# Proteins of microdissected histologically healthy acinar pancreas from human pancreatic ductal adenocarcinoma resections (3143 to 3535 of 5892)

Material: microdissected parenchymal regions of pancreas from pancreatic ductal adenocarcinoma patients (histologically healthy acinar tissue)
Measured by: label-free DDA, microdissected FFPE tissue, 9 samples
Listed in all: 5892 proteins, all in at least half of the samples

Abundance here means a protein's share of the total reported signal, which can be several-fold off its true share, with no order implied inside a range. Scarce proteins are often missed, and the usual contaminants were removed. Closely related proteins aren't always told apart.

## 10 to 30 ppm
Symbol	Protein
A1CF	APOBEC1 complementation factor
A2ML1	Alpha-2-macroglobulin-like protein 1
AADAC	Arylacetamide deacetylase
AASDHPPT	L-aminoadipate-semialdehyde dehydrogenase-phosphopantetheinyl transferase
ACOX3	Peroxisomal acyl-coenzyme A oxidase 3
ACSL4	Long-chain-fatty-acid--CoA ligase 4
ADPGK	ADP-dependent glucokinase
AGO2	Protein argonaute-2
AGPAT5	1-acyl-sn-glycerol-3-phosphate acyltransferase epsilon
AKAP13	A-kinase anchor protein 13
AKT2	RAC-beta serine/threonine-protein kinase
ALCAM	CD166 antigen
ANG	Angiogenin
ANXA10	Annexin A10
APIP	Methylthioribulose-1-phosphate dehydratase
APOA2	Apolipoprotein A-II
APOC1	Apolipoprotein C-I
APOO	MICOS complex subunit MIC26
APOOL	MICOS complex subunit MIC27
ARFGAP1	ADP-ribosylation factor GTPase-activating protein 1
ARHGEF12	Rho guanine nucleotide exchange factor 12
ARHGEF16	Rho guanine nucleotide exchange factor 16
ARHGEF17	Rho guanine nucleotide exchange factor 17
ARHGEF7	Rho guanine nucleotide exchange factor 7
ARL2	ADP-ribosylation factor-like protein 2
ARMCX1	Armadillo repeat-containing X-linked protein 1
ARPC5L	Actin-related protein 2/3 complex subunit 5-like protein
ARSB	Arylsulfatase B
ATP2B2	Plasma membrane calcium-transporting ATPase 2
AZU1	Azurocidin
B3GNT7	UDP-GlcNAc:betaGal beta-1,3-N-acetylglucosaminyltransferase 7
BCL2L15	Bcl-2-like protein 15
BET1	BET1 homolog
BOLA2	BolA-like protein 2
BOP1	Ribosome biogenesis protein BOP1
BRCC3	Lys-63-specific deubiquitinase BRCC36
BRI3BP	BRI3-binding protein
C1QC	Complement C1q subcomponent subunit C
C2	Complement C2
CAP2	Adenylyl cyclase-associated protein 2
CBR3	Carbonyl reductase [NADPH] 3
CBSL	Cystathionine beta-synthase-like protein
CCDC25	Coiled-coil domain-containing protein 25
CCNY	Cyclin-Y
CD36	Platelet glycoprotein 4
CDC42EP1	Cdc42 effector protein 1
CDC42EP4	Cdc42 effector protein 4
CDH3	Cadherin-3
CDK1	Cyclin-dependent kinase 1
CDK10	Cyclin-dependent kinase 10
CDS2	Phosphatidate cytidylyltransferase 2
CEMIP2	Cell surface hyaluronidase CEMIP2
CFHR2	Complement factor H-related protein 2
CHD2	Chromodomain-helicase-DNA-binding protein 2
CHMP1A	Charged multivesicular body protein 1a
CHMP2B	Charged multivesicular body protein 2b
CHMP6	Charged multivesicular body protein 6
CLYBL	Citramalyl-CoA lyase, mitochondrial
CNNM3	Metal transporter CNNM3
COMMD4	COMM domain-containing protein 4
COMTD1	Catechol O-methyltransferase domain-containing protein 1
COQ5	2-methoxy-6-polyprenyl-1,4-benzoquinol methylase, mitochondrial
COQ6	Ubiquinone biosynthesis monooxygenase COQ6, mitochondrial
COQ7	NADPH-dependent 3-demethoxyubiquinone 3-hydroxylase, mitochondrial
CORO2A	Coronin-2A
CPPED1	Serine/threonine-protein phosphatase CPPED1
CPSF1	Cleavage and polyadenylation specificity factor subunit 1
CPSF3	Cleavage and polyadenylation specificity factor subunit 3
CRABP2	Cellular retinoic acid-binding protein 2
CRTAP	Cartilage-associated protein
CUL4A	Cullin-4A
CXADR	Coxsackievirus and adenovirus receptor
CYB5R2	NADH-cytochrome b5 reductase 2
CYBC1	Cytochrome b-245 chaperone 1
CYBRD1	Plasma membrane ascorbate-dependent reductase CYBRD1
CYP1B1	Cytochrome P450 1B1
CYP4F3	Cytochrome P450 4F3
CYP51A1	Lanosterol 14-alpha demethylase
DAB2	Disabled homolog 2
DBR1	Lariat debranching enzyme
DCTD	Deoxycytidylate deaminase
DCTN4	Dynactin subunit 4
DDX54	ATP-dependent RNA helicase DDX54
DECR2	Peroxisomal 2,4-dienoyl-CoA reductase [(3E)-enoyl-CoA-producing]
DFFA	DNA fragmentation factor subunit alpha
DHX36	ATP-dependent DNA/RNA helicase DHX36
DIAPH2	Protein diaphanous homolog 2
DNAJA2	DnaJ homolog subfamily A member 2
DOCK1	Dedicator of cytokinesis protein 1
DOCK6	Dedicator of cytokinesis protein 6
DOCK9	Dedicator of cytokinesis protein 9
DPM3	Dolichol-phosphate mannosyltransferase subunit 3
DPY30	Protein dpy-30 homolog
DSC2	Desmocollin-2
DTD1	D-aminoacyl-tRNA deacylase 1
DTNA	Dystrobrevin alpha
DYNLRB1	Dynein light chain roadblock-type 1
DYSF	Dysferlin
EDEM3	ER degradation-enhancing alpha-mannosidase-like protein 3
EGLN1	Egl nine homolog 1
EIF2B3	Translation initiation factor eIF2B subunit gamma
ELANE	Neutrophil elastase
ENG	Endoglin
EPB41L4B	Band 4.1-like protein 4B
ERI3	ERI1 exoribonuclease 3
EXD2	Exonuclease 3'-5' domain-containing protein 2
EXOC1	Exocyst complex component 1
EXOSC4	Exosome complex component RRP41
FABP3	Fatty acid-binding protein, heart
FAM20B	Glycosaminoglycan xylosylkinase
FCGR1A	High affinity immunoglobulin gamma Fc receptor I
FHL3	Four and a half LIM domains protein 3
FKBP10	Peptidyl-prolyl cis-trans isomerase FKBP10
FLAD1	FAD synthase
FNDC3A	Fibronectin type-III domain-containing protein 3A
FTO	Alpha-ketoglutarate-dependent dioxygenase FTO
FUCA2	Plasma alpha-L-fucosidase
GALT	Galactose-1-phosphate uridylyltransferase
GBP4	Guanylate-binding protein 4
GCC2	GRIP and coiled-coil domain-containing protein 2
GDAP1	Ganglioside-induced differentiation-associated protein 1
GDPD3	Lysophospholipase D GDPD3
GEMIN5	Gem-associated protein 5
GGA1	ADP-ribosylation factor-binding protein GGA1
GGACT	Gamma-glutamylaminecyclotransferase
GLRX	Glutaredoxin-1
GLRX5	Glutaredoxin-related protein 5, mitochondrial
GLYR1	Cytokine-like nuclear factor N-PAC
GNAI1	Guanine nucleotide-binding protein G(i) subunit alpha-1
GNG12	Guanine nucleotide-binding protein G(I)/G(S)/G(O) subunit gamma-12
GPR89B	Golgi pH regulator B
GYS1	Glycogen [starch] synthase, muscle
H2BC1	Histone H2B type 1-A
HEATR5B	HEAT repeat-containing protein 5B
HGD	Homogentisate 1,2-dioxygenase
HIKESHI	Protein Hikeshi
HIP1	Huntingtin-interacting protein 1
HOOK3	Protein Hook homolog 3
HSPA13	Heat shock 70 kDa protein 13
HSPA6	Heat shock 70 kDa protein 6
HSPBP1	Hsp70-binding protein 1
HTT	Huntingtin
IAH1	Isoamyl acetate-hydrolyzing esterase 1 homolog
ICA1	Islet cell autoantigen 1
IGHV1-2	Immunoglobulin heavy variable 1-2
IGHV1-69	Immunoglobulin heavy variable 1-69
IL16	Pro-interleukin-16
ILKAP	Integrin-linked kinase-associated serine/threonine phosphatase 2C
INPP4B	Inositol polyphosphate 4-phosphatase type II
INTS1	Integrator complex subunit 1
INTS3	Integrator complex subunit 3
IRGQ	Immunity-related GTPase family Q protein
ISG15	Ubiquitin-like protein ISG15
ITPR1	Inositol 1,4,5-trisphosphate-gated calcium channel ITPR1
JPT2	Jupiter microtubule associated homolog 2
KDM3B	Lysine-specific demethylase 3B
KDSR	3-ketodihydrosphingosine reductase
L2HGDH	L-2-hydroxyglutarate dehydrogenase, mitochondrial
LAMTOR3	Ragulator complex protein LAMTOR3
LBP	Lipopolysaccharide-binding protein
LEFTY1	Left-right determination factor 1
LRATD2	Protein LRATD2
LUZP1	Leucine zipper protein 1
LZIC	Protein LZIC
MAIP1	m-AAA protease-interacting protein 1, mitochondrial
MAN1A2	Mannosyl-oligosaccharide 1,2-alpha-mannosidase IB
MAN2C1	Alpha-mannosidase 2C1
MAP1A	Microtubule-associated protein 1A
MAPRE2	Microtubule-associated protein RP/EB family member 2
MARCHF5	E3 ubiquitin-protein ligase MARCHF5
MARCKSL1	MARCKS-related protein
MARK2	Serine/threonine-protein kinase MARK2
MARK3	MAP/microtubule affinity-regulating kinase 3
MAST3	Microtubule-associated serine/threonine-protein kinase 3
MBOAT2	Membrane-bound glycerophospholipid O-acyltransferase 2
MCM3	DNA replication licensing factor MCM3
MCM7	DNA replication licensing factor MCM7
MEAF6	Chromatin modification-related protein MEAF6
MFN2	Mitofusin-2
MFSD10	Major facilitator superfamily domain-containing protein 10
MGAT3	Beta-1,4-mannosyl-glycoprotein 4-beta-N-acetylglucosaminyltransferase
MIX23	Protein MIX23
MMP1	Interstitial collagenase
MMP14	Matrix metalloproteinase-14
MRPL17	Large ribosomal subunit protein bL17m
MRPL2	Large ribosomal subunit protein uL2m
MRPL20	Large ribosomal subunit protein bL20m
MRPL21	Large ribosomal subunit protein bL21m
MRPL46	Large ribosomal subunit protein mL46
MRPL58	Large ribosomal subunit protein mL62
MRPS7	Small ribosomal subunit protein uS7m
MSH6	DNA mismatch repair protein Msh6
MSI2	RNA-binding protein Musashi homolog 2
MT-ND4	NADH-ubiquinone oxidoreductase chain 4
MT-ND5	NADH-ubiquinone oxidoreductase chain 5
MTIF2	Translation initiation factor IF-2, mitochondrial
MTMR12	Myotubularin-related protein 12
MVD	Diphosphomevalonate decarboxylase
MXRA8	Matrix remodeling-associated protein 8
MYD88	Myeloid differentiation primary response protein MyD88
NAA16	N-alpha-acetyltransferase 16, NatA auxiliary subunit
NAT1	Arylamine N-acetyltransferase 1
NAT10	RNA cytidine acetyltransferase
NCKAP1L	Nck-associated protein 1-like
NCOA5	Nuclear receptor coactivator 5
NDUFA11	NADH dehydrogenase [ubiquinone] 1 alpha subcomplex subunit 11
NDUFB5	NADH dehydrogenase [ubiquinone] 1 beta subcomplex subunit 5, mitochondrial
NDUFB6	NADH dehydrogenase [ubiquinone] 1 beta subcomplex subunit 6
NECAP2	Adaptin ear-binding coat-associated protein 2
NECTIN2	Nectin-2
NEK7	Serine/threonine-protein kinase Nek7
NIPBL	Nipped-B-like protein
NLN	Neurolysin, mitochondrial
NLRP2	NACHT, LRR and PYD domains-containing protein 2
NOC2L	Nucleolar complex protein 2 homolog
NOP9	Nucleolar protein 9
NPC2	NPC intracellular cholesterol transporter 2
NPLOC4	Nuclear protein localization protein 4 homolog
NRDC	Nardilysin
NRM	Nurim
NSUN7	Putative methyltransferase NSUN7
NT5C2	Cytosolic purine 5'-nucleotidase
NT5DC1	5'-nucleotidase domain-containing protein 1
NUDT19	Acyl-coenzyme A diphosphatase NUDT19
NUDT4	Diphosphoinositol polyphosphate phosphohydrolase 2
NUMBL	Numb-like protein
NUP153	Nuclear pore complex protein Nup153
NUP35	Nucleoporin NUP35
NUP62	Nuclear pore glycoprotein p62
NUP85	Nuclear pore complex protein Nup85
NUP88	Nuclear pore complex protein Nup88
OCLN	Occludin
OGFR	Opioid growth factor receptor
OTUD6B	Deubiquitinase OTUD6B
OXA1L	Mitochondrial inner membrane protein OXA1L
P3H3	Prolyl 3-hydroxylase 3
PACSIN3	Protein kinase C and casein kinase substrate in neurons protein 3
PAIP1	Polyadenylate-binding protein-interacting protein 1
PAM	Peptidyl-glycine alpha-amidating monooxygenase
PARN	Poly(A)-specific ribonuclease PARN
PAWR	PRKC apoptosis WT1 regulator protein
PDCD11	Protein RRP5 homolog
PDXP	Chronophin
PFDN5	Prefoldin subunit 5
PHKB	Phosphorylase b kinase regulatory subunit beta
PIGS	GPI-anchor transamidase component PIGS
PIN1	Peptidyl-prolyl cis-trans isomerase NIMA-interacting 1
PIN4	Peptidyl-prolyl cis-trans isomerase NIMA-interacting 4
PLA2G4A	Cytosolic phospholipase A2
PLCD1	1-phosphatidylinositol 4,5-bisphosphate phosphodiesterase delta-1
PLCG2	1-phosphatidylinositol 4,5-bisphosphate phosphodiesterase gamma-2
PLEKHA5	Pleckstrin homology domain-containing family A member 5
PLGRKT	Plasminogen receptor (KT)
PLSCR1	Phospholipid scramblase 1
PODXL	Podocalyxin
POGLUT3	Protein O-glucosyltransferase 3
POLDIP3	Polymerase delta-interacting protein 3
POLR2H	DNA-directed RNA polymerases I, II, and III subunit RPABC3
PPAN	Suppressor of SWI4 1 homolog
PPFIBP1	Liprin-beta-1
PPIE	Peptidyl-prolyl cis-trans isomerase E
PPOX	Protoporphyrinogen oxidase
PPP1R12C	Protein phosphatase 1 regulatory subunit 12C
PPP1R1B	Protein phosphatase 1 regulatory subunit 1B
PPP1R9A	Neurabin-1
PPP2R1B	Serine/threonine-protein phosphatase 2A 65 kDa regulatory subunit A beta isoform
PPP6R3	Serine/threonine-protein phosphatase 6 regulatory subunit 3
PRPSAP1	Phosphoribosyl pyrophosphate synthase-associated protein 1
PRTN3	Myeloblastin
PSMB10	Proteasome subunit beta type-10
PTGR2	Prostaglandin reductase 2
PTGS1	Prostaglandin G/H synthase 1
PTPN12	Tyrosine-protein phosphatase non-receptor type 12
PTPN9	Tyrosine-protein phosphatase non-receptor type 9
PTRH2	Peptidyl-tRNA hydrolase 2, mitochondrial
PXN	Paxillin
QRICH1	Transcriptional regulator QRICH1
QTRT1	Queuine tRNA-ribosyltransferase catalytic subunit 1
RAB34	Ras-related protein Rab-34
RAB35	Ras-related protein Rab-35
RAB3GAP1	Rab3 GTPase-activating protein catalytic subunit
RAB8B	Ras-related protein Rab-8B
RAC2	Ras-related C3 botulinum toxin substrate 2
RAI14	Ankycorbin
RALA	Ras-related protein Ral-A
RALGAPB	Ral GTPase-activating protein subunit beta
RAP2B	Ras-related protein Rap-2b
RAVER1	Ribonucleoprotein PTB-binding 1
RBM12B	RNA-binding protein 12B
RBM17	Splicing factor 45
RFC2	Replication factor C subunit 2
RFT1	Man(5)GlcNAc(2)-PP-dolichol translocation protein RFT1
RHPN2	Rhophilin-2
RIPK1	Receptor-interacting serine/threonine-protein kinase 1
RNF170	E3 ubiquitin-protein ligase RNF170
RPL37A	Large ribosomal subunit protein eL43
RPS6KA4	Ribosomal protein S6 kinase alpha-4
RPTOR	Regulatory-associated protein of mTOR
RRAGC	Ras-related GTP-binding protein C
RRM2B	Ribonucleoside-diphosphate reductase subunit M2 B
RRP9	U3 small nucleolar RNA-interacting protein 2
RUFY2	RUN and FYVE domain-containing protein 2
SCPEP1	Retinoid-inducible serine carboxypeptidase
SDF2L1	Stromal cell-derived factor 2-like protein 1
SDF4	45 kDa calcium-binding protein
SDHC	Succinate dehydrogenase cytochrome b560 subunit, mitochondrial
SEMA3G	Semaphorin-3G
SEMG1	Semenogelin-1
SEPTIN5	Septin-5
SERPINA5	Plasma serine protease inhibitor
SFRP1	Secreted frizzled-related protein 1
SFRP2	Secreted frizzled-related protein 2
SFRP4	Secreted frizzled-related protein 4
SFXN2	Sideroflexin-2
SH3D19	SH3 domain-containing protein 19
SH3KBP1	SH3 domain-containing kinase-binding protein 1
SHC1	SHC-transforming protein 1
SHROOM3	Protein Shroom3
SIAE	Sialate O-acetylesterase
SLC17A5	Sialin
SLC25A15	Mitochondrial ornithine transporter 1
SLC27A2	Long-chain fatty acid transport protein 2
SLC27A4	Long-chain fatty acid transport protein 4
SLC2A1	Solute carrier family 2, facilitated glucose transporter member 1
SLC38A5	Sodium-coupled neutral amino acid transporter 5
SMAP1	Stromal membrane-associated protein 1
SMAP2	Stromal membrane-associated protein 2
SMARCD2	SWI/SNF-related matrix-associated actin-dependent regulator of chromatin subfamily D member 2
SNAP23	Synaptosomal-associated protein 23
SNAPIN	SNARE-associated protein Snapin
SNF8	Vacuolar-sorting protein SNF8
SNX4	Sorting nexin-4
SOAT1	Sterol O-acyltransferase 1
SPINK5	Serine protease inhibitor Kazal-type 5
SRPX	Sushi repeat-containing protein SRPX
STING1	Stimulator of interferon genes protein
STMN1	Stathmin
STRN	Striatin
STXBP6	Syntaxin-binding protein 6
SULT1C2	Sulfotransferase 1C2
TBC1D2	TBC1 domain family member 2A
TBC1D23	TBC1 domain family member 23
TBK1	Serine/threonine-protein kinase TBK1
TBL3	Transducin beta-like protein 3
TBRG4	FAST kinase domain-containing protein 4
TFRC	Transferrin receptor protein 1
THNSL1	Threonine synthase-like 1
THOC6	THO complex subunit 6
TIMM13	Mitochondrial import inner membrane translocase subunit Tim13
TIMM50	Mitochondrial import inner membrane translocase subunit TIM50
TIMM8A	Mitochondrial import inner membrane translocase subunit Tim8 A
TMEM11	Transmembrane protein 11, mitochondrial
TMEM165	Putative divalent cation/proton antiporter TMEM165
TMEM65	Transmembrane protein 65
TMLHE	Trimethyllysine dioxygenase, mitochondrial
TMT1B	Thiol S-methyltransferase TMT1B
TMTC3	Protein O-mannosyl-transferase TMTC3
TMX3	Protein disulfide-isomerase TMX3
TNPO2	Transportin-2
TOMM5	Mitochondrial import receptor subunit TOM5 homolog
TOR1A	Torsin-1A
TRABD	TraB domain-containing protein
TRADD	Tumor necrosis factor receptor type 1-associated DEATH domain protein
TRAPPC6B	Trafficking protein particle complex subunit 6B
TRIM21	E3 ubiquitin-protein ligase TRIM21
TRIP12	E3 ubiquitin-protein ligase TRIP12
TSFM	Elongation factor Ts, mitochondrial
TTN	Titin
TUBGCP3	Gamma-tubulin complex component 3
UACA	Uveal autoantigen with coiled-coil domains and ankyrin repeats
UBQLN2	Ubiquilin-2
UFD1	Ubiquitin recognition factor in ER-associated degradation protein 1
UGT1A10	UDP-glucuronosyltransferase 1A10
UNC119B	Protein unc-119 homolog B
VAMP3	Vesicle-associated membrane protein 3
VCAM1	Vascular cell adhesion protein 1
VKORC1L1	Vitamin K epoxide reductase complex subunit 1-like protein 1
VPS28	Vacuolar protein sorting-associated protein 28 homolog
VPS50	Syndetin
WASHC4	WASH complex subunit 4
WBP2	WW domain-binding protein 2
WDR43	WD repeat-containing protein 43
WDR5	WD repeat-containing protein 5
WIPF2	WAS/WASL-interacting protein family member 2
XPO4	Exportin-4
XPO5	Exportin-5
YTHDC1	YTH domain-containing protein 1
ZFPL1	Zinc finger protein-like 1
ZG16B	Pancreatic adenocarcinoma up-regulated factor
ZGPAT	Zinc finger CCCH-type with G patch domain-containing protein
ZMPSTE24	CAAX prenyl protease 1 homolog
ZNF512	Zinc finger protein 512
ZPR1	Zinc finger protein ZPR1